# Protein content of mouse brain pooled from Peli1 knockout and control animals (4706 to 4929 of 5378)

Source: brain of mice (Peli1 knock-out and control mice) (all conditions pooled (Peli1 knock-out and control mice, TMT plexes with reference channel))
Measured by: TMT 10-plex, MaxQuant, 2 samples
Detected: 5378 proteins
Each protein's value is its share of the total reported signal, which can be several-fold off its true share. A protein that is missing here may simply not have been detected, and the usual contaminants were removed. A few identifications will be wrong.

| Rank | Gene name | Protein name | Share (ppm) | Detected in |
| --- | --- | --- | --- | --- |
| 4706 | Serpina3n | Serine protease inhibitor A3N | 1.7 | 2/2 |
| 4707 | Micall1 | MICAL-like protein 1 | 1.7 | 2/2 |
| 4708 | Ipo13 | Importin-13 | 1.7 | 2/2 |
| 4709 | Cd2bp2 | CD2 antigen cytoplasmic tail-binding protein 2 | 1.7 | 2/2 |
| 4710 | Slc38a2 | Sodium-coupled neutral amino acid symporter 2 | 1.7 | 2/2 |
| 4711 | Mrpl55 | Large ribosomal subunit protein mL55 | 1.7 | 2/2 |
| 4712 | Cetn3 | Centrin-3 | 1.7 | 2/2 |
| 4713 | Icmt | Protein-S-isoprenylcysteine O-methyltransferase | 1.7 | 2/2 |
| 4714 | Ddx21 | Nucleolar RNA helicase 2 | 1.7 | 2/2 |
| 4715 | Dync2h1 | Cytoplasmic dynein 2 heavy chain 1 | 1.7 | 2/2 |
| 4716 | Slc25a24 | Mitochondrial adenyl nucleotide antiporter SLC25A24 | 1.7 | 2/2 |
| 4717 | Lamb1 | Laminin subunit beta-1 | 1.7 | 2/2 |
| 4718 | Rnf40 | E3 ubiquitin-protein ligase BRE1B | 1.7 | 2/2 |
| 4719 | Fbxl20 | F-box/LRR-repeat protein 20 | 1.7 | 2/2 |
| 4720 | Znrd2 | Protein ZNRD2 | 1.7 | 2/2 |
| 4721 | Hdac4 | Histone deacetylase 4 | 1.7 | 2/2 |
| 4722 | Map3k4 | Mitogen-activated protein kinase kinase kinase 4 | 1.6 | 2/2 |
| 4723 | Stx4 | Syntaxin-4 | 1.6 | 2/2 |
| 4724 | Snx18 | Sorting nexin-18 | 1.6 | 2/2 |
| 4725 | Rnf25 | E3 ubiquitin-protein ligase RNF25 | 1.6 | 2/2 |
| 4726 | Tor1a | Torsin-1A | 1.6 | 2/2 |
| 4727 | Wasf2 | Actin-binding protein WASF2 | 1.6 | 2/2 |
| 4728 | Gtf2f2 | General transcription factor IIF subunit 2 | 1.6 | 1/2 |
| 4729 | Pla2g7 | Platelet-activating factor acetylhydrolase | 1.6 | 2/2 |
| 4730 | Pltp | Phospholipid transfer protein | 1.6 | 2/2 |
| 4731 | Pdcl3 | Phosducin-like protein 3 | 1.6 | 2/2 |
| 4732 | Lrrc49 | Leucine-rich repeat-containing protein 49 | 1.6 | 2/2 |
| 4733 | Etnppl | Ethanolamine-phosphate phospho-lyase | 1.6 | 2/2 |
| 4734 | Tmem147 | BOS complex subunit TMEM147 | 1.6 | 2/2 |
| 4735 | Gan | Gigaxonin | 1.6 | 2/2 |
| 4736 | Irf3 | Interferon regulatory factor 3 | 1.6 | 2/2 |
| 4737 | Tdrp | Testis development-related protein | 1.6 | 2/2 |
| 4738 | Col15a1 | Collagen alpha-1(XV) chain | 1.6 | 2/2 |
| 4739 | P01878 | Ig alpha chain C region | 1.6 | 1/2 |
| 4740 | P4ha1 | Prolyl 4-hydroxylase subunit alpha-1 | 1.6 | 2/2 |
| 4741 | Rusf1 | RUS family member 1 | 1.6 | 2/2 |
| 4742 | Pex11b | Peroxisomal membrane protein 11B | 1.6 | 2/2 |
| 4743 | Unc119/Unc119b | Protein unc-119 homolog A | 1.6 | 2/2 |
| 4744 | Dbndd1 | Dysbindin domain-containing protein 1 | 1.6 | 1/2 |
| 4745 | Rnf34 | E3 ubiquitin-protein ligase RNF34 | 1.6 | 2/2 |
| 4746 | Asph | Aspartyl/asparaginyl beta-hydroxylase | 1.6 | 2/2 |
| 4747 | Enpp4 | Bis(5'-adenosyl)-triphosphatase enpp4 | 1.6 | 2/2 |
| 4748 | Lrfn5 | Leucine-rich repeat and fibronectin type-III domain-containing protein 5 | 1.6 | 2/2 |
| 4749 | Dcaf8 | DDB1- and CUL4-associated factor 8 | 1.6 | 2/2 |
| 4750 | Nufip2 | FMR1-interacting protein NUFIP2 | 1.6 | 2/2 |
| 4751 | Ngb | Neuroglobin | 1.6 | 2/2 |
| 4752 | Entpd5 | Ectonucleoside triphosphate diphosphohydrolase 5 | 1.6 | 2/2 |
| 4753 | Lemd3 | Inner nuclear membrane protein Man1 | 1.6 | 2/2 |
| 4754 | Klhl11 | Kelch-like protein 11 | 1.6 | 2/2 |
| 4755 | Stard7 | StAR-related lipid transfer protein 7, mitochondrial | 1.6 | 2/2 |
| 4756 | Ints3 | Integrator complex subunit 3 | 1.6 | 2/2 |
| 4757 | Ciao2b | Cytosolic iron-sulfur assembly component 2B | 1.6 | 2/2 |
| 4758 | Hyi | Putative hydroxypyruvate isomerase | 1.6 | 2/2 |
| 4759 | Dffa | DNA fragmentation factor subunit alpha | 1.6 | 2/2 |
| 4760 | Eef1akmt2 | EEF1A lysine methyltransferase 2 | 1.6 | 2/2 |
| 4761 | Ptprk | Receptor-type tyrosine-protein phosphatase kappa | 1.6 | 2/2 |
| 4762 | Nxn | Nucleoredoxin | 1.6 | 2/2 |
| 4763 | Kcnip3 | Calsenilin | 1.6 | 2/2 |
| 4764 | Cab39l | Calcium-binding protein 39-like | 1.6 | 2/2 |
| 4765 | Rbm10 | RNA-binding protein 10 | 1.6 | 2/2 |
| 4766 | Kndc1 | Kinase non-catalytic C-lobe domain-containing protein 1 | 1.6 | 2/2 |
| 4767 | Ubash3b | Ubiquitin-associated and SH3 domain-containing protein B | 1.5 | 2/2 |
| 4768 | Tspyl4 | Testis-specific Y-encoded-like protein 4 | 1.5 | 2/2 |
| 4769 | Hcls1 | Hematopoietic lineage cell-specific protein | 1.5 | 2/2 |
| 4770 | Serpina3m | Serine protease inhibitor A3M | 1.5 | 2/2 |
| 4771 | Tmem63c | Osmosensitive cation channel TMEM63C | 1.5 | 2/2 |
| 4772 | Zw10 | Centromere/kinetochore protein zw10 homolog | 1.5 | 2/2 |
| 4773 | Rnf114 | E3 ubiquitin-protein ligase RNF114 | 1.5 | 2/2 |
| 4774 | Clpx | ATP-dependent clpX-like chaperone, mitochondrial | 1.5 | 2/2 |
| 4775 | Flrt2 | Leucine-rich repeat transmembrane protein FLRT2 | 1.5 | 2/2 |
| 4776 | Nt5e | 5'-nucleotidase | 1.5 | 2/2 |
| 4777 | Cers1 | Ceramide synthase 1 | 1.5 | 1/2 |
| 4778 | Tmem186 | Transmembrane protein 186 | 1.5 | 2/2 |
| 4779 | Samd4b/Samd4a | Protein Smaug homolog 2 | 1.5 | 2/2 |
| 4780 | Desi1 | Desumoylating isopeptidase 1 | 1.5 | 2/2 |
| 4781 | Cracd | Capping protein-inhibiting regulator of actin dynamics | 1.5 | 2/2 |
| 4782 | Tom1l1 | TOM1-like protein 1 | 1.5 | 2/2 |
| 4783 | Gabra5 | Gamma-aminobutyric acid receptor subunit alpha-5 | 1.5 | 2/2 |
| 4784 | Chn2 | Beta-chimaerin | 1.5 | 2/2 |
| 4785 | Aqr | RNA helicase aquarius | 1.5 | 2/2 |
| 4786 | Pcbp4 | Poly(rC)-binding protein 4 | 1.5 | 2/2 |
| 4787 | Csnk1g1 | Casein kinase I isoform gamma-1 | 1.5 | 2/2 |
| 4788 | Borcs5 | BLOC-1-related complex subunit 5 | 1.5 | 2/2 |
| 4789 | Gga2 | ADP-ribosylation factor-binding protein GGA2 | 1.5 | 2/2 |
| 4790 | Xpr1 | Solute carrier family 53 member 1 | 1.5 | 2/2 |
| 4791 | Ncoa7 | Nuclear receptor coactivator 7 | 1.5 | 2/2 |
| 4792 | Ppp2r2b | Serine/threonine-protein phosphatase 2A 55 kDa regulatory subunit B beta isoform | 1.5 | 2/2 |
| 4793 | Fbln5 | Fibulin-5 | 1.5 | 2/2 |
| 4794 | Fgfr3/Fgfr1 | Fibroblast growth factor receptor 3 | 1.5 | 2/2 |
| 4795 | Plaat3 | Phospholipase A and acyltransferase 3 | 1.5 | 2/2 |
| 4796 | Aox1 | Aldehyde oxidase 1 | 1.5 | 2/2 |
| 4797 | Otub2 | Ubiquitin thioesterase OTUB2 | 1.5 | 2/2 |
| 4798 | Npdc1 | Neural proliferation differentiation and control protein 1 | 1.5 | 2/2 |
| 4799 | Fyttd1 | UAP56-interacting factor | 1.5 | 2/2 |
| 4800 | Rufy2 | RUN and FYVE domain-containing protein 2 | 1.5 | 2/2 |
| 4801 | Sorcs1 | VPS10 domain-containing receptor SorCS1 | 1.5 | 2/2 |
| 4802 | Stag2 | Cohesin subunit SA-2 | 1.5 | 2/2 |
| 4803 | Acbd5 | Acyl-CoA-binding domain-containing protein 5 | 1.5 | 2/2 |
| 4804 | Nop16 | Nucleolar protein 16 | 1.5 | 2/2 |
| 4805 | Cyp4x1 | Cytochrome P450 4X1 | 1.5 | 2/2 |
| 4806 | Ube2e2 | Ubiquitin-conjugating enzyme E2 E2 | 1.5 | 2/2 |
| 4807 | Sphk2 | Sphingosine kinase 2 | 1.5 | 2/2 |
| 4808 | Tmeff2 | Tomoregulin-2 | 1.5 | 2/2 |
| 4809 | Dtnb | Dystrobrevin beta | 1.5 | 2/2 |
| 4810 | Zc3hc1 | Zinc finger C3HC-type protein 1 | 1.5 | 2/2 |
| 4811 | Abca3 | Phospholipid-transporting ATPase ABCA3 | 1.5 | 1/2 |
| 4812 | St8sia3 | Alpha-N-acetylneuraminate alpha-2,8-sialyltransferase ST8SIA3 | 1.5 | 2/2 |
| 4813 | Elfn1 | Protein ELFN1 | 1.5 | 2/2 |
| 4814 | Nectin3 | Nectin-3 | 1.5 | 2/2 |
| 4815 | Pla2g15 | Lysosomal phospholipase A and acyltransferase | 1.5 | 2/2 |
| 4816 | Mrpl14 | Large ribosomal subunit protein uL14m | 1.5 | 2/2 |
| 4817 | Msh6 | DNA mismatch repair protein Msh6 | 1.5 | 2/2 |
| 4818 | Mrps2 | Small ribosomal subunit protein uS2m | 1.5 | 2/2 |
| 4819 | Txnl4b | Thioredoxin-like protein 4B | 1.5 | 1/2 |
| 4820 | Wdr81 | WD repeat-containing protein 81 | 1.5 | 2/2 |
| 4821 | Rab28 | Ras-related protein Rab-28 | 1.5 | 2/2 |
| 4822 | Csrp2 | Cysteine and glycine-rich protein 2 | 1.4 | 2/2 |
| 4823 | Cnot11 | CCR4-NOT transcription complex subunit 11 | 1.4 | 2/2 |
| 4824 | Pla2g6 | 85/88 kDa calcium-independent phospholipase A2 | 1.4 | 2/2 |
| 4825 | Atg12 | Ubiquitin-like protein ATG12 | 1.4 | 2/2 |
| 4826 | Nrip2 | Nuclear receptor-interacting protein 2 | 1.4 | 2/2 |
| 4827 | Golph3l | Golgi phosphoprotein 3-like | 1.4 | 2/2 |
| 4828 | Galt | Galactose-1-phosphate uridylyltransferase | 1.4 | 2/2 |
| 4829 | Mfge8 | Lactadherin | 1.4 | 2/2 |
| 4830 | Steap3 | Metalloreductase STEAP3 | 1.4 | 2/2 |
| 4831 | Palmd | Palmdelphin | 1.4 | 2/2 |
| 4832 | Rbm4b/Rbm4 | RNA-binding protein 4B | 1.4 | 2/2 |
| 4833 | Dnah5 | Dynein axonemal heavy chain 5 | 1.4 | 1/2 |
| 4834 | Adnp | Activity-dependent neuroprotector homeobox protein | 1.4 | 2/2 |
| 4835 | Syvn1 | E3 ubiquitin-protein ligase synoviolin | 1.4 | 2/2 |
| 4836 | Pml | Protein PML | 1.4 | 2/2 |
| 4837 | Dpf1 | Zinc finger protein neuro-d4 | 1.4 | 2/2 |
| 4838 | Ppie | Peptidyl-prolyl cis-trans isomerase E | 1.4 | 2/2 |
| 4839 | Celsr2 | Cadherin EGF LAG seven-pass G-type receptor 2 | 1.4 | 2/2 |
| 4840 | Larp6 | La-related protein 6 | 1.4 | 2/2 |
| 4841 | Parn | Poly(A)-specific ribonuclease PARN | 1.4 | 1/2 |
| 4842 | Naa30 | N-alpha-acetyltransferase 30 | 1.4 | 2/2 |
| 4843 | Pi4kb | Phosphatidylinositol 4-kinase beta | 1.4 | 2/2 |
| 4844 | Bax | Apoptosis regulator BAX | 1.4 | 2/2 |
| 4845 | Mib1 | E3 ubiquitin-protein ligase MIB1 | 1.4 | 2/2 |
| 4846 | Smpd4 | Sphingomyelin phosphodiesterase 4 | 1.4 | 2/2 |
| 4847 | Jph1 | Junctophilin-1 | 1.4 | 1/2 |
| 4848 | Pex3 | Peroxisomal biogenesis factor 3 | 1.4 | 2/2 |
| 4849 | Cnnm2 | Metal transporter CNNM2 | 1.4 | 2/2 |
| 4850 | Pelp1 | Proline-, glutamic acid- and leucine-rich protein 1 | 1.4 | 2/2 |
| 4851 | Fcho1 | F-BAR domain only protein 1 | 1.4 | 2/2 |
| 4852 | Mpdz | Multiple PDZ domain protein | 1.4 | 2/2 |
| 4853 | Ppcdc | Phosphopantothenoylcysteine decarboxylase | 1.4 | 2/2 |
| 4854 | Igsf11 | Immunoglobulin superfamily member 11 | 1.3 | 2/2 |
| 4855 | Rftn1 | Raftlin | 1.3 | 2/2 |
| 4856 | Robo1 | Roundabout homolog 1 | 1.3 | 2/2 |
| 4857 | Paox | Peroxisomal N(1)-acetyl-spermine/spermidine oxidase | 1.3 | 2/2 |
| 4858 | Scrn2 | Secernin-2 | 1.3 | 2/2 |
| 4859 | Rnf31 | E3 ubiquitin-protein ligase RNF31 | 1.3 | 2/2 |
| 4860 | Nek7 | Serine/threonine-protein kinase Nek7 | 1.3 | 1/2 |
| 4861 | Kcnh7 | Voltage-gated inwardly rectifying potassium channel KCNH7 | 1.3 | 2/2 |
| 4862 | Lmcd1 | LIM and cysteine-rich domains protein 1 | 1.3 | 2/2 |
| 4863 | Slc5a3 | Sodium/myo-inositol cotransporter | 1.3 | 2/2 |
| 4864 | Rgs3 | Regulator of G-protein signaling 3 | 1.3 | 2/2 |
| 4865 | Sympk | Symplekin | 1.3 | 1/2 |
| 4866 | Snx9 | Sorting nexin-9 | 1.3 | 2/2 |
| 4867 | Hs1bp3 | HCLS1-binding protein 3 | 1.3 | 2/2 |
| 4868 | Depdc5 | GATOR1 complex protein DEPDC5 | 1.3 | 2/2 |
| 4869 | Arid1a | AT-rich interactive domain-containing protein 1A | 1.3 | 2/2 |
| 4870 | Stk26 | Serine/threonine-protein kinase 26 | 1.3 | 2/2 |
| 4871 | Wdr12 | Ribosome biogenesis protein WDR12 | 1.3 | 2/2 |
| 4872 | Pik3ca | Phosphatidylinositol 4,5-bisphosphate 3-kinase catalytic subunit alpha isoform | 1.3 | 2/2 |
| 4873 | Serping1 | Plasma protease C1 inhibitor | 1.3 | 2/2 |
| 4874 | Dtd2 | D-aminoacyl-tRNA deacylase 2 | 1.3 | 2/2 |
| 4875 | Fmod | Fibromodulin | 1.3 | 2/2 |
| 4876 | Ctsz | Cathepsin Z | 1.3 | 2/2 |
| 4877 | Mcrip1 | Mapk-regulated corepressor-interacting protein 1 | 1.3 | 2/2 |
| 4878 | Mrpl50 | Large ribosomal subunit protein mL50 | 1.3 | 1/2 |
| 4879 | Arl2bp | ADP-ribosylation factor-like protein 2-binding protein | 1.3 | 2/2 |
| 4880 | Vldlr | Very low-density lipoprotein receptor | 1.3 | 2/2 |
| 4881 | Gtf3c1 | General transcription factor 3C polypeptide 1 | 1.3 | 1/2 |
| 4882 | Csmd1 | CUB and sushi domain-containing protein 1 | 1.3 | 2/2 |
| 4883 | Phf6 | PHD finger protein 6 | 1.3 | 2/2 |
| 4884 | Btf3 | Transcription factor BTF3 | 1.3 | 2/2 |
| 4885 | Alg11 | GDP-Man:Man(3)GlcNAc(2)-PP-Dol alpha-1,2-mannosyltransferase | 1.3 | 2/2 |
| 4886 | Cdh9 | Cadherin-9 | 1.3 | 2/2 |
| 4887 | Dynlt1 | Dynein light chain Tctex-type 1 | 1.3 | 2/2 |
| 4888 | Ttc27 | Tetratricopeptide repeat protein 27 | 1.3 | 1/2 |
| 4889 | Pdcl | Phosducin-like protein | 1.3 | 2/2 |
| 4890 | Mrps16 | Small ribosomal subunit protein bS16m | 1.3 | 2/2 |
| 4891 | Lhfpl4 | LHFPL tetraspan subfamily member 4 protein | 1.3 | 2/2 |
| 4892 | Fip1l1 | Pre-mRNA 3'-end-processing factor FIP1 | 1.3 | 2/2 |
| 4893 | Gnpat | Dihydroxyacetone phosphate acyltransferase | 1.3 | 2/2 |
| 4894 | Tmem19 | Transmembrane protein 19 | 1.3 | 2/2 |
| 4895 | Grb10 | Growth factor receptor-bound protein 10 | 1.3 | 2/2 |
| 4896 | Crlf3 | Cytokine receptor-like factor 3 | 1.3 | 2/2 |
| 4897 | Q8R092 | Protein C1orf43 homolog | 1.3 | 2/2 |
| 4898 | Rnf170 | E3 ubiquitin-protein ligase RNF170 | 1.3 | 2/2 |
| 4899 | Slitrk4 | SLIT and NTRK-like protein 4 | 1.3 | 2/2 |
| 4900 | P01671 | Ig kappa chain V-III region PC 7175 | 1.3 | 2/2 |
| 4901 | Rdh13 | Retinol dehydrogenase 13 | 1.3 | 2/2 |
| 4902 | P33monox | Putative monooxygenase p33MONOX | 1.3 | 2/2 |
| 4903 | Micu2 | Calcium uptake protein 2, mitochondrial | 1.3 | 2/2 |
| 4904 | Atpaf2 | ATP synthase mitochondrial F1 complex assembly factor 2 | 1.3 | 2/2 |
| 4905 | Smarca1 | SWI/SNF-related matrix-associated actin-dependent regulator of chromatin subfamily A member 1 | 1.2 | 2/2 |
| 4906 | Dusp28 | Dual specificity phosphatase 28 | 1.2 | 2/2 |
| 4907 | Trmt10c | tRNA methyltransferase 10 homolog C | 1.2 | 2/2 |
| 4908 | Chd8/Chd7 | Chromodomain-helicase-DNA-binding protein 8 | 1.2 | 2/2 |
| 4909 | Ggact | Gamma-glutamylaminecyclotransferase | 1.2 | 2/2 |
| 4910 | Slc6a6 | Sodium- and chloride-dependent taurine transporter | 1.2 | 2/2 |
| 4911 | Cep97 | Centrosomal protein of 97 kDa | 1.2 | 1/2 |
| 4912 | Nrp2 | Neuropilin-2 | 1.2 | 2/2 |
| 4913 | Trmu | Mitochondrial tRNA-specific 2-thiouridylase 1 | 1.2 | 2/2 |
| 4914 | Sowahc | Ankyrin repeat domain-containing protein SOWAHC | 1.2 | 2/2 |
| 4915 | Ston2 | Stonin-2 | 1.2 | 2/2 |
| 4916 | Htatip2 | Protein HTATIP2 | 1.2 | 2/2 |
| 4917 | Ei24 | Etoposide-induced protein 2.4 | 1.2 | 2/2 |
| 4918 | Cog2 | Conserved oligomeric Golgi complex subunit 2 | 1.2 | 1/2 |
| 4919 | Larp4b | La-related protein 4B | 1.2 | 2/2 |
| 4920 | Stmn4 | Stathmin-4 | 1.2 | 2/2 |
| 4921 | Psme4 | Proteasome activator complex subunit 4 | 1.2 | 1/2 |
| 4922 | Flrt3 | Leucine-rich repeat transmembrane protein FLRT3 | 1.2 | 2/2 |
| 4923 | Mtmr6 | Phosphatidylinositol-3,5-bisphosphate 3-phosphatase MTMR6 | 1.2 | 2/2 |
| 4924 | Iigp1 | Interferon-inducible GTPase 1 | 1.2 | 2/2 |
| 4925 | Trip4 | Activating signal cointegrator 1 | 1.2 | 2/2 |
| 4926 | Clstn3 | Calsyntenin-3 | 1.2 | 2/2 |
| 4927 | Slc25a13 | Electrogenic aspartate/glutamate antiporter SLC25A13, mitochondrial | 1.2 | 2/2 |
| 4928 | Mxra7 | Matrix-remodeling-associated protein 7 | 1.2 | 2/2 |
| 4929 | Mul1 | Mitochondrial ubiquitin ligase activator of NFKB 1 | 1.2 | 2/2 |